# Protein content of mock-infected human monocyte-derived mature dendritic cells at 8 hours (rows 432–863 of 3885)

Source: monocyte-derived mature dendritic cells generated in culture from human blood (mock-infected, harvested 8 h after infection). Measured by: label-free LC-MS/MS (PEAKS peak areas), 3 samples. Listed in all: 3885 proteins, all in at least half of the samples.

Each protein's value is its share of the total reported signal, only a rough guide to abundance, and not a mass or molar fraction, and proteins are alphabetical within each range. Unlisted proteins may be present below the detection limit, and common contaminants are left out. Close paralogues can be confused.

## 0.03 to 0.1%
Gene	Protein
ACTR1A	Alpha-centractin
AIMP1	Aminoacyl tRNA synthase complex-interacting multifunctional protein 1
AK2	Adenylate kinase 2, mitochondrial
APEX1	DNA repair nuclease/redox regulator APEX1
APMAP	Adipocyte plasma membrane-associated protein
ARF4	ADP-ribosylation factor 4
ARHGAP1	Rho GTPase-activating protein 1
ARHGAP25	Rho GTPase-activating protein 25
ATP1A1	Sodium/potassium-transporting ATPase subunit alpha-1
ATP2A3	Sarcoplasmic/endoplasmic reticulum calcium ATPase 3
ATP5F1C	ATP synthase F(1) complex subunit gamma, mitochondrial
ATP5MG	ATP synthase F(0) complex subunit g, mitochondrial
ATP5PF	ATP synthase peripheral stalk subunit F6, mitochondrial
ATP6V1G1	V-type proton ATPase subunit G 1
BANF1	Barrier-to-autointegration factor
BID	BH3-interacting domain death agonist
CBR1	Carbonyl reductase [NADPH] 1
CCT4	T-complex protein 1 subunit delta
CCT5	T-complex protein 1 subunit epsilon
CCT7	T-complex protein 1 subunit eta
CD40	Tumor necrosis factor receptor superfamily member 5
CD59	CD59 glycoprotein
CD86	T-lymphocyte activation antigen CD86
CD9	Tetraspanin
CHMP4B	Charged multivesicular body protein 4b
COPB1	Coatomer subunit beta
COPB2	Coatomer subunit beta'
COPG1	Coatomer subunit gamma-1
COPZ1	Coatomer subunit zeta-1
COX7A2	Cytochrome c oxidase subunit 7A2, mitochondrial
CRABP2	Cellular retinoic acid-binding protein 2
CYRIA	CYFIP-related Rac1 interactor A
DDT	D-dopachrome decarboxylase
DECR1	2,4-dienoyl-CoA reductase [(3E)-enoyl-CoA-producing], mitochondrial
DYNC1H1	Cytoplasmic dynein 1 heavy chain 1
ECHS1	Enoyl-CoA hydratase, mitochondrial
ELOB	Elongin-B
EPRS1	Bifunctional glutamate/proline--tRNA ligase
ERO1A	ERO1-like protein alpha
ESD	S-formylglutathione hydrolase
ESYT1	Extended synaptotagmin-1
ETHE1	Persulfide dioxygenase ETHE1, mitochondrial
EWSR1	RNA-binding protein EWS
EZR	Ezrin
FYCO1	FYVE and coiled-coil domain-containing protein 1
GAA	Lysosomal alpha-glucosidase
GLO1	Lactoylglutathione lyase
H6PD	GDH/6PGL endoplasmic bifunctional protein
HINT1	Adenosine 5'-monophosphoramidase HINT1
HLA-DQA1	HLA class II histocompatibility antigen, DQ alpha 1 chain
HMGA1	High mobility group protein HMG-I/HMG-Y
HMGB2	High mobility group protein B2
HNRNPDL	Heterogeneous nuclear ribonucleoprotein D-like
HNRNPR	Heterogeneous nuclear ribonucleoprotein R
HSPH1	Heat shock protein 105 kDa
ITGAX	Integrin alpha-X
KARS1	Lysine--tRNA ligase
KHSRP	Far upstream element-binding protein 2
LAMTOR1	Ragulator complex protein LAMTOR1
LGALS9	Galectin-9
LMAN1	Protein ERGIC-53
LMAN2	Vesicular integral-membrane protein VIP36
LPXN	Leupaxin
MAN2B1	Lysosomal alpha-mannosidase
MAOA	Amine oxidase [flavin-containing] A
MAP2K1	Dual specificity mitogen-activated protein kinase kinase 1
MAPK1	Mitogen-activated protein kinase 1
MAPRE1	Microtubule-associated protein RP/EB family member 1
ME2	NAD-dependent malic enzyme, mitochondrial
METTL7A	Methyltransferase-like protein 7A
MMUT	Methylmalonyl-CoA mutase, mitochondrial
MOB1A	MOB kinase activator 1A
MT-CO2	Cytochrome c oxidase subunit 2
MTHFD2	Bifunctional methylenetetrahydrofolate dehydrogenase/cyclohydrolase, mitochondrial
MYDGF	Myeloid-derived growth factor
NAPA	Alpha-soluble NSF attachment protein
NARS1	Asparagine--tRNA ligase, cytoplasmic
NDUFAB1	Acyl carrier protein, mitochondrial
NSF	Vesicle-fusing ATPase
PA2G4	Proliferation-associated protein 2G4
PAFAH1B1	Platelet-activating factor acetylhydrolase IB subunit beta
PAFAH1B2	Platelet-activating factor acetylhydrolase IB subunit alpha2
PDHB	Pyruvate dehydrogenase E1 component subunit beta, mitochondrial
PGM2	Phosphopentomutase
PSMA3	Proteasome subunit alpha type-3
PSMB3	Proteasome subunit beta type-3
PSMB4	Proteasome subunit beta type-4
PSMB8	Proteasome subunit beta type-8
PYCARD	Apoptosis-associated speck-like protein containing a CARD
RAB14	Ras-related protein Rab-14
RAB1A	Ras-related protein Rab-1A
RAD23B	UV excision repair protein RAD23 homolog B
RALY	RNA-binding protein Raly
RANBP1	Ran-specific GTPase-activating protein
RAP1B	Ras-related protein Rap-1b
RBM3	RNA-binding protein 3
REL	Proto-oncogene c-Rel
RPL24	60S ribosomal protein L24
RPL27	Large ribosomal subunit protein eL27
RPL27A	60S ribosomal protein L27a
RPL30	60S ribosomal protein L30
RPL6	Large ribosomal subunit protein eL6
RPS13	Small ribosomal subunit protein uS15
RPS16	Small ribosomal subunit protein uS9
RPS18	Small ribosomal subunit protein uS13
RPS24	Small ribosomal subunit protein eS24
RPS5	40S ribosomal protein S5
RPS9	40S ribosomal protein S9
S100A6	Protein S100-A6
SCP2	Sterol carrier protein 2
SEC22B	Vesicle-trafficking protein SEC22b
SERPINB6	Serpin B6
SLC25A6	ADP/ATP translocase 3
SNRPD3	Small nuclear ribonucleoprotein Sm D3
SNX2	Sorting nexin-2
SOAT1	Sterol O-acyltransferase 1
SRSF1	Serine/arginine-rich splicing factor 1
SSBP1	Single-stranded DNA-binding protein, mitochondrial
STK4	Serine/threonine-protein kinase 4
STXBP2	Syntaxin-binding protein 2
SYNGR2	Synaptogyrin-2
TMEM43	Transmembrane protein 43
TXNDC17	Thioredoxin domain-containing protein 17
UBE2N	Ubiquitin-conjugating enzyme E2 N
UQCRH	Cytochrome b-c1 complex subunit 6, mitochondrial
VAPA	Vesicle-associated membrane protein-associated protein A
VPS29	Vacuolar protein sorting-associated protein 29

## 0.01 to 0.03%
Gene	Protein
ABHD10	Palmitoyl-protein thioesterase ABHD10, mitochondrial
ABI1	Abl interactor 1
ACOT9	Acyl-coenzyme A thioesterase 9, mitochondrial
ACP1	Low molecular weight phosphotyrosine protein phosphatase
ACSL1	Long-chain-fatty-acid--CoA ligase 1
ACSL3	Fatty acid CoA ligase Acsl3
ACTB	Actin, cytoplasmic 1
ACTBL2	Beta-actin-like protein 2
ADH5	Alcohol dehydrogenase class-3
ADK	Adenosine kinase
AGFG2	Arf-GAP domain and FG repeat-containing protein 2
AGPS	Alkyldihydroxyacetonephosphate synthase, peroxisomal
AHSA1	Activator of 90 kDa heat shock protein ATPase homolog 1
AIFM1	Apoptosis-inducing factor 1, mitochondrial
AIMP2	Aminoacyl tRNA synthase complex-interacting multifunctional protein 2
AIP	AH receptor-interacting protein
AKR1B1	Aldo-keto reductase family 1 member B1
AKR7A2	Aflatoxin B1 aldehyde reductase member 2
ALDH9A1	4-trimethylaminobutyraldehyde dehydrogenase
ALG2	Alpha-1,3/1,6-mannosyltransferase ALG2
ALOX15B	Polyunsaturated fatty acid lipoxygenase ALOX15B
ALYREF	THO complex subunit 4
AP1B1	AP-1 complex subunit beta-1
AP1M1	AP-1 complex subunit mu-1
AP2A1	AP-2 complex subunit alpha-1
AP2M1	AP-2 complex subunit mu
APEH	Acylamino-acid-releasing enzyme
APOBR	Apolipoprotein B receptor
ARCN1	Archain 1 isoform CRA_a
ARHGEF2	Rho guanine nucleotide exchange factor 2
ARRB1	Beta-arrestin-1
ASMTL	Probable bifunctional dTTP/UTP pyrophosphatase/methyltransferase protein
ATG3	Ubiquitin-like-conjugating enzyme ATG3
ATIC	Bifunctional purine biosynthesis protein ATIC
ATP1B3	Sodium/potassium-transporting ATPase subunit beta-3
ATP2A2	Sarcoplasmic/endoplasmic reticulum calcium ATPase 2
ATP5F1D	ATP synthase F(1) complex subunit delta, mitochondrial
ATP5J2-PTCD1	ATP5J2-PTCD1 readthrough
ATP5ME	ATP synthase F(0) complex subunit e, mitochondrial
ATP5MK	ATP synthase F(0) complex subunit k, mitochondrial
ATP6V0D1	V-type proton ATPase subunit d 1
ATP6V1C1	V-type proton ATPase subunit C 1
ATP6V1H	V-type proton ATPase subunit H
BAX	Apoptosis regulator BAX
BTF3	Transcription factor BTF3
BZW1	eIF5-mimic protein 2
CAD	CAD protein
CAND1	Cullin-associated NEDD8-dissociated protein 1
CAPN2	Calpain-2 catalytic subunit
CASP3	Caspase-3
CCL17	C-C motif chemokine 17
CD81	Tetraspanin
CDA	Cytidine deaminase
CDV3	Protein CDV3 homolog
CELF2	CUGBP Elav-like family member 2
CKAP4	Cytoskeleton-associated protein 4
CLTA	Clathrin light chain A
CMPK1	UMP-CMP kinase
CNPY3	Protein canopy homolog 3
COX5A	Cytochrome c oxidase subunit 5A mitochondrial
CPSF6	Cleavage and polyadenylation specificity factor subunit 6
CPT1A	Carnitine O-palmitoyltransferase 1, liver isoform
CSK	Tyrosine-protein kinase CSK
CTSL	Procathepsin L
CYBB	NADPH oxidase 2
CYCS	Cytochrome c
DARS1	Aspartate--tRNA ligase, cytoplasmic
DAZAP1	DAZ-associated protein 1
DCTN2	Dynactin subunit 2
DCXR	L-xylulose reductase
DDX17	Probable ATP-dependent RNA helicase DDX17
DEK	Protein DEK
DHRS7	Dehydrogenase/reductase SDR family member 7
DHX9	ATP-dependent RNA helicase A
DLST	Dihydrolipoyllysine-residue succinyltransferase component of 2-oxoglutarate dehydrogenase complex, mitochondrial
DNAJB11	DnaJ homolog subfamily B member 11
DNM2	Dynamin-2
DPP3	Dipeptidyl peptidase 3
DSTN	Destrin
DYNC1I2	Cytoplasmic dynein 1 intermediate chain 2
DYNLRB1	Dynein light chain roadblock-type 1
EFHD2	EF-hand domain-containing protein D2
EHD1	EH domain-containing protein 1
EIF2S1	Eukaryotic translation initiation factor 2 subunit 1
EIF3A	Eukaryotic translation initiation factor 3 subunit A
EIF3D	Eukaryotic translation initiation factor 3 subunit D
EIF3E	Eukaryotic translation initiation factor 3 subunit E
EIF3F	Eukaryotic translation initiation factor 3 subunit F
EIF3I	Eukaryotic translation initiation factor 3 subunit I
EIF3J	Eukaryotic translation initiation factor 3 subunit J
EIF4E	Eukaryotic translation initiation factor 4E
EIF4G1	Eukaryotic translation initiation factor 4 gamma 1
EIF6	Eukaryotic translation initiation factor 6
ELAVL1	ELAV-like protein 1
ELOC	Elongin-C
EML4	Echinoderm microtubule-associated protein-like 4
EPB41L2	Band 4.1-like protein 2
EPS15	Epidermal growth factor receptor substrate 15
ERH	Enhancer of rudimentary homolog
ERP44	Endoplasmic reticulum resident protein 44
ETF1	Eukaryotic peptide chain release factor subunit 1
ETFB	Electron transfer flavoprotein subunit beta
F11R	Junctional adhesion molecule A
FABP3	Fatty acid-binding protein heart
FKBP2	Peptidyl-prolyl cis-trans isomerase FKBP2
FKBP3	Peptidyl-prolyl cis-trans isomerase FKBP3
FKBP5	Peptidyl-prolyl cis-trans isomerase FKBP5
FLII	Protein flightless-1 homolog
FUBP1	Far upstream element-binding protein 1
FUS	RNA-binding protein FUS
GABARAPL2	Gamma-aminobutyric acid receptor-associated protein-like 2
GARS1	Glycine--tRNA ligase
GART	Trifunctional purine biosynthetic protein adenosine-3
GCA	Grancalcin
GFM1	Elongation factor G, mitochondrial
GFPT1	Glutamine--fructose-6-phosphate aminotransferase [isomerizing] 1
GLRX	Glutaredoxin-1
GNA13	Guanine nucleotide-binding protein subunit alpha-13
GNG5	Guanine nucleotide-binding protein G(I)/G(S)/G(O) subunit gamma-5
GOT2	Aspartate aminotransferase, mitochondrial
GPD1	Glycerol-3-phosphate dehydrogenase [NAD(+)], cytoplasmic
GRB2	Growth factor receptor-bound protein 2
GRSF1	G-rich sequence factor 1
GSPT1	Eukaryotic peptide chain release factor GTP-binding subunit ERF3A
H1-5	Histone H1.5
H2AZ1	Histone H2A.Z
H3BN98	40S ribosomal protein S15a
HARS1	Histidine--tRNA ligase, cytoplasmic
HCK	Tyrosine-protein kinase
HLA-DMB	HLA class II histocompatibility antigen, DM beta chain
HM13	Signal peptide peptidase
HMOX1	Heme oxygenase 1
HNRNPH2	Heterogeneous nuclear ribonucleoprotein H2
HNRNPL	Heterogeneous nuclear ribonucleoprotein L
HNRNPUL1	Heterogeneous nuclear ribonucleoprotein U-like protein 1
HNRNPUL2	Heterogeneous nuclear ribonucleoprotein U-like protein 2
HPRT1	Hypoxanthine-guanine phosphoribosyltransferase
HSD17B10	3-hydroxyacyl-CoA dehydrogenase type-2
HSD17B12	Very-long-chain 3-oxoacyl-CoA reductase
HUWE1	E3 ubiquitin-protein ligase HUWE1
IDH3A	Isocitrate dehydrogenase [NAD] subunit alpha, mitochondrial
ILK	Scaffold protein ILK
IMPDH1	Inosine-5'-monophosphate dehydrogenase
IMPDH2	Inosine-5'-monophosphate dehydrogenase 2
IRF4	Interferon regulatory factor 4
ITGAM	Integrin alpha-M
ITGB1	Integrin beta-1
KCTD12	BTB/POZ domain-containing protein KCTD12
KHDRBS1	KH domain-containing, RNA-binding, signal transduction-associated protein 1
KIF5B	Kinesin-1 heavy chain
LAMP2	Lysosome-associated membrane glycoprotein 2
LAMTOR3	Ragulator complex protein LAMTOR3
LAMTOR5	Ragulator complex protein LAMTOR5
LOC102724023	Uncharacterized protein
LPCAT2	Lysophosphatidylcholine acyltransferase 2
LYPLA1	Acyl-protein thioesterase 1
LYPLA2	Acyl-protein thioesterase 2
MAT2B	Methionine adenosyltransferase 2 subunit beta
MATR3	Matrin-3
MBOAT7	Membrane-bound acylglycerophosphatidylinositol O-acyltransferase MBOAT7
MGST1	Microsomal glutathione S-transferase 1
MICAL1	[F-actin]-monooxygenase MICAL1
MPO	Myeloperoxidase
MTAP	S-methyl-5'-thioadenosine phosphorylase
MTDH	Protein LYRIC
MVD	Diphosphomevalonate decarboxylase
MYO1F	Unconventional myosin-If
NCEH1	Neutral cholesterol ester hydrolase 1
NCF2	Neutrophil cytosol factor 2
NCKAP1L	Nck-associated protein 1-like
NFKB2	Nuclear factor NF-kappa-B p100 subunit
NIBAN2	Protein Niban 2
NIPSNAP1	Protein NipSnap homolog 1
NONO	Non-POU domain-containing octamer-binding protein
NOP56	Nucleolar protein 56
NPEPPS	Puromycin-sensitive aminopeptidase
OGDH	2-oxoglutarate dehydrogenase complex component E1
PACSIN2	Protein kinase C and casein kinase substrate in neurons protein 2
PCMT1	Protein-L-isoaspartate O-methyltransferase
PDCD6IP	Programmed cell death 6-interacting protein
PDHA1	Pyruvate dehydrogenase E1 component subunit alpha, somatic form, mitochondrial
PEPD	Xaa-Pro dipeptidase
PHB2	Prohibitin-2
PHPT1	14 kDa phosphohistidine phosphatase
PI4K2A	Phosphatidylinositol 4-kinase type 2-alpha
PIK3R4	Phosphoinositide 3-kinase regulatory subunit 4
PIP4K2A	Phosphatidylinositol 5-phosphate 4-kinase type-2 alpha
PITPNB	Phosphatidylinositol transfer protein beta isoform
PPP1CB	Serine/threonine-protein phosphatase PP1-beta catalytic subunit
PPP1R14A	Protein phosphatase 1 regulatory subunit 14A
PPP1R18	Phostensin
PPP2CA	Serine/threonine-protein phosphatase 2A catalytic subunit alpha isoform
PREP	Prolyl endopeptidase
PRKAR1A	cAMP-dependent protein kinase type I-alpha regulatory subunit
PRKCD	Protein kinase C delta type
PRMT1	Protein arginine N-methyltransferase 1
PSMB10	Proteasome subunit beta type-10
PSMB2	Proteasome subunit beta type-2
PSMB9	Proteasome subunit beta type-9
PSMC2	26S proteasome regulatory subunit 7
PSMC3	26S protease regulatory subunit 6A
PSMC5	26S proteasome regulatory subunit 8
PSMC6	26S protease regulatory subunit 10B
PSMD1	26S proteasome non-ATPase regulatory subunit 1
PSMD11	26S proteasome non-ATPase regulatory subunit 11
PSMD12	26S proteasome non-ATPase regulatory subunit 12
PSMD2	26S proteasome non-ATPase regulatory subunit 2
PSMD3	26S proteasome non-ATPase regulatory subunit 3
PTGS1	Prostaglandin G/H synthase 1
PTPRC	Receptor-type tyrosine-protein phosphatase C
PYGB	Glycogen phosphorylase, brain form
RAB10	Ras-related protein Rab-10
RAB18	Ras-related protein Rab-18
RAB1B	Ras-related protein Rab-1B
RAB2A	Ras-related protein Rab-2A
RAB5B	Ras-related protein Rab-5B
RAB6A	Ras-related protein Rab-6A
RAB9A	Ras-related protein Rab-9A
RAP1A	Ras-related protein Rap-1A
RARS1	Arginine--tRNA ligase, cytoplasmic
RASSF2	Ras association domain-containing protein 2
RPL10	Large ribosomal subunit protein uL16
RPL15	Ribosomal protein L15
RPL18A	60S ribosomal protein L18a
RPL19	Ribosomal protein L19
RPL21	Large ribosomal subunit protein eL21
RPL32	60S ribosomal protein L32
RPL35	Large ribosomal subunit protein uL29
RPL35A	Large ribosomal subunit protein eL33
RPL36	Large ribosomal subunit protein eL36
RPL38	Large ribosomal subunit protein eL38
RPL8	60S ribosomal protein L8
RPS10	Small ribosomal subunit protein eS10
RPS14	Small ribosomal subunit protein uS11
RPS15A	Small ribosomal subunit protein uS8
RPS17	Small ribosomal subunit protein eS17
RPS19	Small ribosomal subunit protein eS19
RPS26	Small ribosomal subunit protein eS26
RPS27	Small ribosomal subunit protein eS27
RRBP1	Ribosome-binding protein 1
RSU1	Ras suppressor protein 1
RUFY1	RUN and FYVE domain-containing protein 1
SARS1	Serine--tRNA ligase, cytoplasmic
SCCPDH	Saccharopine dehydrogenase-like oxidoreductase
SDHA	Succinate dehydrogenase [ubiquinone] flavoprotein subunit mitochondrial
SEC31A	Protein transport protein Sec31A
SEPTIN6	Septin-6
SEPTIN9	Septin-9
SERBP1	SERPINE1 mRNA-binding protein 1
SF3B1	Splicing factor 3B subunit 1
SGPL1	Sphingosine-1-phosphate lyase 1
SH3BP1	SH3 domain-binding protein 1
SIRPA	Tyrosine-protein phosphatase non-receptor type substrate 1
SKP1	S-phase kinase-associated protein 1
SLC25A24	Mitochondrial adenyl nucleotide antiporter SLC25A24
SLC27A3	Long-chain fatty acid transport protein 3
SLC3A2	4F2 cell-surface antigen heavy chain
SNRPB	Small nuclear ribonucleoprotein-associated proteins B and B'
SNRPD2	Small nuclear ribonucleoprotein Sm D2
SNX6	Sorting nexin
SPCS1	Signal peptidase complex subunit 1
SPG21	Maspardin
SPN	Leukosialin
SRI	Sorcin
SRP14	Signal recognition particle 14 kDa protein
SRSF2	Serine/arginine-rich-splicing factor 2
SRSF7	Serine/arginine-rich-splicing factor 7
SSB	Lupus La protein
SSR1	Translocon-associated protein subunit alpha
STAT5A	Signal transducer and activator of transcription 5A
STX7	Syntaxin-7
SUCLG1	Succinate--CoA ligase [ADP/GDP-forming] subunit alpha, mitochondrial
SUGT1	Protein SGT1 homolog
SYNCRIP	Heterogeneous nuclear ribonucleoprotein Q
SYNE1	Nesprin-1
TAPBP	Tapasin
TARDBP	TAR DNA-binding protein 43
TBC1D13	TBC1 domain family member 13
TBCA	Tubulin-specific chaperone A
TBCB	Tubulin-folding cofactor B
TBXAS1	Thromboxane-A synthase
TIGAR	Fructose-2,6-bisphosphatase TIGAR
TMED7	Transmembrane emp24 domain-containing protein 7
TMED9	Transmembrane emp24 domain-containing protein 9
TMOD3	Tropomodulin-3
TMPO	Lamina-associated polypeptide 2, isoforms beta/gamma
TMX1	Thioredoxin-related transmembrane protein 1
TNFAIP2	Tumor necrosis factor alpha-induced protein 2
TNPO1	Transportin-1
TOR1AIP1	Torsin-1A-interacting protein 1
TRA2B	Transformer-2 protein homolog beta
TRIM28	Transcription intermediary factor 1-beta
TSN	Translin
TUBB2A	Tubulin beta-2A chain
TXNDC5	Thioredoxin domain-containing protein 5
U2AF2	Splicing factor U2AF 65 kDa subunit
UBE2I	SUMO-conjugating enzyme
UGGT1	UDP-glucose:glycoprotein glucosyltransferase 1
UQCRB	Cytochrome b-c1 complex subunit 7
USO1	General vesicular transport factor p115
VARS	Valine--tRNA ligase
VPS26A	Vacuolar protein sorting-associated protein 26A
WIPF1	WAS/WASL-interacting protein family member 1
XPNPEP1	Xaa-Pro aminopeptidase 1
YARS1	Tyrosine--tRNA ligase, cytoplasmic